**Homo sapiens CDS2, Phosphatidate cytidylyltransferase 2 (entries 1 to 229 of 688)**

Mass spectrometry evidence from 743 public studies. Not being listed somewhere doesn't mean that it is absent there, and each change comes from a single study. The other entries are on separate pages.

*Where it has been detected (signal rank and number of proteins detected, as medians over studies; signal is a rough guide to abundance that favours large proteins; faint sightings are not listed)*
- CA1 region of hippocampus | no. 510 of 5300 (1 study)
- hepatic progenitor cells | no. 490 of 3400 (1 study)
- hepatocyte-like cells | no. 500 of 3300 (1 study)
- entorhinal cortex | no. 610 of 4800 (1 study)
- interventricular septum | no. 680 of 5400 (1 study)
- perirhinal cortex | no. 670 of 4900 (1 study)
- olfactory bulb | no. 630 of 3300 (1 study)
- right atrial appendage | no. 690 of 3900 (1 study)
- iris | no. 630 of 2800 (1 study)
- right ventricle myocardium | no. 620 of 2600 (1 study)
- pheochromocytoma cells | no. 730 of 3600 (1 study)
- pancreatic neuroendocrine neoplasm | no. 1000 of 7000 (1 study)
- paraganglioma | no. 740 of 3500 (1 study)
- left ventricle myocardium | no. 660 of 2700 (2 studies, 430 to 900)
- platelets | no. 730 of 3300 (6 studies, 620 to 2300)
- 2-cell embryo | no. 990 of 6100 (1 study)
- germinal vesicle oocytes | no. 990 of 6000 (1 study)
- bile duct | no. 870 of 4600 (1 study)
- skin mast cells | no. 740 of 2900 (1 study)
- dentate gyrus | no. 960 of 4900 (1 study)
- tonsil | no. 1000 of 5000 (1 study)
- adipose tissue mast cells | no. 800 of 3000 (1 study)
- adrenal medulla | no. 740 of 2400 (1 study)
- LGG275 astrocytoma cells | no. 1100 of 5300 (1 study)
- cerebellum | no. 920 of 3700 (5 studies, 330 to 1800)
- differentiated neural progenitor cells | no. 1200 of 5900 (1 study)
- soleus muscle | no. 1200 of 5800 (1 study)
- parietal cortex | no. 960 of 3700 (1 study)
- CD4+ CAR-T cells | no. 1100 of 5100 (1 study)
- cerebral cortex | no. 1200 of 5500 (5 studies, 830 to 1600)
- iPSC-derived endothelial cells | no. 1300 of 6700 (1 study)
- brainstem | no. 1000 of 4000 (1 study)
- CD8+ T cell clones | no. 850 of 2800 (1 study)
- Flp-In T-REx 293 cells | no. 1500 of 8300 (1 study)
- iPSC-derived neurons | no. 1400 of 6900 (5 studies, 680 to 1800)
- blood platelets | no. 750 of 1900 (3 studies, 610 to 980)
- medulla oblongata | no. 930 of 2900 (1 study)
- brain | no. 1200 of 5100 (3 studies, 1000 to 1400)
- hippocampus | no. 1100 of 4200 (3 studies, 550 to 2800)
- heart | no. 1100 of 4200 (3 studies, 880 to 1400)
- high-grade glioma | no. 1100 of 3500 (2 studies, 1000 to 1100)
- pancreatic β-like cell spheroids | no. 880 of 2400 (1 study)
- femoral artery | no. 1100 of 3600 (1 study)
- pluripotent stem cell-derived neurons | no. 1200 of 4100 (1 study)
- left atrial appendage | no. 870 of 2200 (1 study)
- umbilical vein endothelial cells | no. 1400 of 5600 (2 studies, 940 to 1900)
- thrombus | no. 660 of 1200 (1 study)
- low-grade serous ovarian cancer cells | no. 1100 of 3400 (1 study)
- A549-ACE2 cells (Homo sapiens with Severe acute respiratory syndrome-related coronavirus) | no. 1400 of 5700 (1 study)
- iPSC-derived astrocytes | no. 1600 of 6800 (3 studies, 1400 to 2600)
- CD8+ CAR-T cells | no. 1500 of 6400 (1 study)
- premotor cortex | no. 1200 of 3700 (1 study)
- temporal cortex | no. 1300 of 4800 (2 studies, 1100 to 1600)
- liver metastasis | no. 1600 of 7000 (1 study)
- UPMM2 cells | no. 1100 of 3000 (1 study)
- glioma stem cells | no. 1600 of 6800 (2 studies, 1100 to 2100)
- lung airway cells | no. 760 of 1500 (1 study)
- blood | no. 1200 of 3400 (1 study)
- diffuse intrinsic pontine glioma cells | no. 1000 of 2600 (1 study)
- temporal lobe | no. 1200 of 3800 (1 study)
- hippocampal graft (Homo sapiens with Mus musculus) | no. 1800 of 7600 (1 study)
- cortical organoids | no. 1400 of 4900 (4 studies, 1300 to 2200)
- UPMM3 cells | no. 1200 of 3200 (1 study)
- colon submucosa/wall | no. 1100 of 3000 (1 study)
- Merkel cell carcinoma xenograft tumor (Homo sapiens with Mus musculus) | no. 2200 of 11000 (1 study)
- SCaBER cells | no. 1500 of 5400 (1 study)
- iPSC-derived cortical neurons | no. 1600 of 5500 (2 studies, 1100 to 2000)
- iPSC-derived cardiomyocytes | no. 1700 of 6200 (5 studies, 1300 to 3000)
- occipital cortex | no. 1300 of 3800 (1 study)
- prefrontal cortex | no. 1500 of 5000 (2 studies, 980 to 2100)
- heart left ventricle | no. 1200 of 3100 (5 studies, 990 to 2100)
- microglia | no. 1900 of 7200 (1 study)
- endothelial colony forming cells | no. 2000 of 8300 (1 study)
- CuFi-5 cells | no. 1300 of 3700 (1 study)
- neurons | no. 1700 of 5800 (1 study)
- HepG2 cells | no. 1800 of 6700 (17 studies, middle half 1600 to 2800)
- lung microvascular endothelial cells | no. 1500 of 4600 (1 study)
- monocyte-derived macrophages | no. 1700 of 5700 (7 studies, 680 to 3700)
- iPSC-derived macrophages | no. 1400 of 3700 (3 studies, 1200 to 2500)
- meningioma | no. 1000 of 2100 (1 study)
- peripheral blood mononuclear cells | no. 1800 of 6100 (4 studies, 1400 to 2800)
- proximal tubular epithelial cells | no. 1800 of 6400 (1 study)
- macrophages | no. 1400 of 3900 (1 study)
- PSN1 cells | no. 2200 of 8900 (1 study)
- substantia nigra | no. 1600 of 4800 (3 studies, 910 to 1600)
- glioblastoma primary cells | no. 1300 of 3200 (1 study)
- 451Lu cells | no. 1500 of 4000 (1 study)
- T cells | no. 1500 of 4200 (6 studies, 1300 to 2900)
- MDA-MB-415 cells | no. 1500 of 4000 (1 study)
- 1411H cells | no. 1100 of 2100 (1 study)
- sonicate fluid | no. 1300 of 2700 (1 study)
- intermediate monocytes | no. 1500 of 4100 (1 study)
- AML blasts | no. 1800 of 5800 (2 studies, 1500 to 2200)
- midbrain organoids | no. 1600 of 4400 (2 studies, 870 to 2300)
- transplanted colon organoids | no. 1700 of 4700 (1 study)
- peripheral blood AML blasts | no. 1800 of 5500 (1 study)
- retina | no. 1600 of 4100 (2 studies, 1200 to 1900)
- jejunal enterocytes | no. 1900 of 6200 (1 study)
- jejunal enteroids | no. 2000 of 6700 (1 study)
- double-positive cells | no. 1900 of 5800 (1 study)
- frontal lobe | no. 1300 of 3000 (1 study)
- hepatocytes | no. 1500 of 3500 (7 studies, 1300 to 1900)
- MNT-1 cells | no. 1900 of 5800 (2 studies, 1800 to 2000)
- oocytes | no. 1100 of 1900 (1 study)
- colon organoids | no. 2200 of 7500 (1 study)
- head and neck squamous cell carcinoma tumor | no. 2400 of 9200 (1 study)
- lung | no. 2400 of 8800 (3 studies, 2200 to 3700)
- olfactory mucosa | no. 1500 of 3300 (1 study)
- glomerulus | no. 1000 of 1600 (2 studies, 870 to 1200)
- urinary bladder | no. 1700 of 4600 (1 study)
- visceral adipose tissue | no. 1300 of 2500 (1 study)
- iPSC-derived neuronal cells | no. 2300 of 7600 (1 study)
- craniopharyngioma | no. 1600 of 3600 (1 study)
- liver sinusoidal endothelial cells | no. 2200 of 6800 (1 study)
- HBLAK cells | no. 1300 of 2400 (1 study)
- CHME3 cells | no. 1600 of 3800 (1 study)
- skin-derived mast cells | no. 1700 of 4100 (1 study)
- meninges | no. 1300 of 2400 (1 study)
- leukemic stem/progenitor cells | no. 2400 of 7800 (1 study)
- LPS141 cells | no. 2200 of 6600 (1 study)
- CD4+ T cells | no. 2400 of 7700 (3 studies, 1500 to 2700)
- telencephalic organoids | no. 2100 of 5900 (1 study)
- blastocyst | no. 2100 of 5800 (1 study)
- pancreatic islets | no. 1900 of 4700 (3 studies, 1600 to 2100)
- occipital artery | no. 1800 of 4200 (1 study)
- glioblastoma cells | no. 2200 of 6400 (5 studies, 740 to 4100)
- muscle-tendon tissue | no. 1500 of 3000 (1 study)
- neutrophils | no. 1800 of 4100 (2 studies, 1400 to 2200)
- cardiac organoids | no. 1600 of 3400 (1 study)
- SK-MEL-2 cells | no. 2300 of 6600 (1 study)
- SK-MEL-28 cells | no. 2900 of 11000 (1 study)
- A673 cells | no. 2200 of 5900 (2 studies, 1200 to 3100)
- induced neurons | no. 2200 of 5900 (5 studies, 1700 to 2300)
- retinal pigment epithelium | no. 2400 of 7100 (1 study)
- jejunal mucosa | no. 2300 of 6400 (1 study)
- ME-1 cells | no. 2200 of 5800 (1 study)
- HepAD38 cells | no. 1900 of 4400 (1 study)
- pancreatic stroma | no. 2100 of 5300 (1 study)
- monocytes | no. 1500 of 2800 (3 studies, 1400 to 2500)
- iPSC-derived neural cells | no. 2600 of 8300 (1 study)
- OV231 cells | no. 2500 of 7200 (1 study)
- CD8+ T cells | no. 1400 of 2400 (2 studies, 1300 to 1500)
- peripheral blood leukemia cells | no. 2200 of 5600 (3 studies, 1900 to 2900)
- temporal artery | no. 1900 of 4200 (1 study)
- monocytes (Homo sapiens with Zika virus) | no. 1600 of 2800 (1 study)
- blood neutrophils | no. 1900 of 4200 (4 studies, 1800 to 2600)
- type 2 skeletal muscle fibers | no. 1300 of 1900 (1 study)
- adrenal gland | no. 2100 of 4900 (2 studies, 2000 to 2100)
- 3D bone model | no. 1700 of 3300 (1 study)
- placenta barrier model | no. 2500 of 7000 (1 study)
- MKN45 cells | no. 1500 of 2400 (1 study)
- OKF6/TERT1 cells | no. 1900 of 4100 (1 study)
- intracellular in epithelial cells (Pseudomonas aeruginosa with Homo sapiens) | no. 1900 of 4200 (1 study)
- intestinal organoid monolayers (Homo sapiens with microbial community) | no. 2400 of 6300 (1 study)
- bronchial epithelial cells | no. 2000 of 4600 (2 studies, 1600 to 2400)
- glioblastoma stem cells | no. 1600 of 2900 (2 studies, 1300 to 1900)
- neural progenitor cells | no. 2500 of 7300 (3 studies, 1400 to 3600)
- oral squamous cell carcinoma | no. 2000 of 4600 (1 study)
- A549 cells (Homo sapiens with Influenza B virus) | no. 2200 of 5300 (1 study)
- NCI-H660 cells | no. 2900 of 9500 (1 study)
- cortical neurons | no. 1400 of 2200 (1 study)
- melanoma tumor | no. 1600 of 2700 (1 study)
- KCNR cells | no. 2800 of 8700 (1 study)
- MAST109 cells | no. 2800 of 8700 (1 study)
- white matter | no. 1500 of 2600 (3 studies, 490 to 2700)
- liver | no. 2100 of 4800 (17 studies, middle half 1800 to 2500)
- patient-derived glioblastoma cells | no. 1900 of 4100 (1 study)
- NT2-D1 cells | no. 2100 of 4800 (1 study)
- cortical plate | no. 1500 of 2600 (1 study)
- HFE145 cells | no. 1500 of 2400 (1 study)
- OMM2.3 cells | no. 1800 of 3300 (1 study)
- hepatic stellate cells | no. 2500 of 6400 (1 study)
- metastatic pancreatic ductal adenocarcinoma tumor | no. 2600 of 7000 (1 study)
- thoracic aorta | no. 2600 of 6800 (1 study)
- HCC1937 cells | no. 2000 of 4100 (1 study)
- pancreatic cancer cells | no. 2500 of 6300 (1 study)
- B cells | no. 2100 of 4400 (2 studies, 1200 to 2900)
- HPAF-II cells | no. 2200 of 4900 (1 study)
- brain organoids (Homo sapiens with Oropouche virus) | no. 2300 of 5200 (1 study)
- bronchoalveolar lavage fluid | no. 2100 of 4600 (1 study)
- astrocytes (Homo sapiens with Severe acute respiratory syndrome coronavirus 2) | no. 2300 of 5600 (1 study)
- Capan-2 cells | no. 2200 of 4900 (1 study)
- skeletal muscle myotubes | no. 1900 of 3600 (1 study)
- cerebral organoids | no. 2600 of 6800 (5 studies, 1400 to 3300)
- skeletal muscle | no. 1700 of 3000 (5 studies, 1200 to 3500)
- astrocytes (Homo sapiens with Human immunodeficiency virus 1 with Severe acute respiratory syndrome coronavirus 2) | no. 2400 of 5600 (1 study)
- Hs 578T cells | no. 2400 of 5800 (1 study)
- regulatory T cells | no. 1800 of 3100 (1 study)
- skin tumor | no. 2600 of 6500 (1 study)
- iPSC-derived cardioids | no. 2200 of 4600 (1 study)
- ABC-1 cells | no. 1800 of 3300 (1 study)
- granulosa cells | no. 2200 of 4600 (1 study)
- iPSC-derived retinal pigment epithelium | no. 2800 of 7600 (1 study)
- infrarenal aorta | no. 1600 of 2300 (1 study)
- mammary xenograft tumor (Homo sapiens with Mus musculus) | no. 2900 of 8100 (1 study)
- glomeruli | no. 2000 of 4000 (2 studies, 1200 to 2900)
- SH-SY5Y cells | no. 2800 of 7500 (9 studies, middle half 2100 to 4300)
- pancreatic tumor epithelium | no. 1800 of 3200 (1 study)
- mobilized peripheral blood CD34+ cells | no. 2900 of 8300 (1 study)
- conventional CD4+ T cells | no. 1800 of 3000 (1 study)
- intestinal epithelial cell monolayers | no. 2400 of 5500 (1 study)
- BE(2)-C cells | no. 2800 of 7400 (1 study)
- VCaP cells | no. 2700 of 7100 (1 study)
- myocardium | no. 1700 of 2800 (1 study)
- left ventricle | no. 2300 of 5000 (5 studies, 1400 to 2700)
- KBM-7 cells | no. 2800 of 7500 (1 study)
- iPSC-derived astrocytes (Homo sapiens with JC polyomavirus) | no. 2800 of 7600 (1 study)
- lung tumor | no. 2300 of 4700 (5 studies, 1600 to 3100)
- liver spheroids | no. 2600 of 5900 (1 study)
- IMR-90 cells | no. 2900 of 7500 (1 study)
- neural stem cells | no. 3100 of 8400 (2 studies, 2000 to 4100)
- testis | no. 2100 of 3900 (2 studies, 780 to 3400)
- dermal lymphatic endothelial cells | no. 2300 of 4600 (1 study)
- NB1 cells | no. 3100 of 8300 (2 studies, 2800 to 3300)
- A549 cells | no. 2800 of 6900 (21 studies, middle half 2100 to 3800)
- bone marrow stromal stem cells | no. 2100 of 3700 (1 study)
- ERα-CALUX cells | no. 2300 of 4700 (1 study)
- astrocytes | no. 2400 of 4800 (2 studies, 2300 to 2500)
- naive T cells | no. 2500 of 5400 (1 study)
- LX-2 cells | no. 3000 of 7300 (2 studies, 2100 to 3800)
- acute myeloid leukemia cells | no. 2300 of 4300 (1 study)
- SF188 cells | no. 1800 of 2800 (1 study)
- lymphoblastoid cells | no. 2100 of 3600 (2 studies, 1500 to 2700)
- iPSC-derived dopaminergic neurons | no. 3200 of 8800 (1 study)
- breast tumor | no. 2200 of 4000 (4 studies, 1600 to 3200)
- AML cells | no. 2700 of 6000 (3 studies, 930 to 3700)
- Mast97 cells | no. 3300 of 8700 (1 study)
- Huh7 cells (Homo sapiens with MERS coronavirus) | no. 2900 of 6900 (1 study)
- mitral valve | no. 1900 of 3000 (1 study)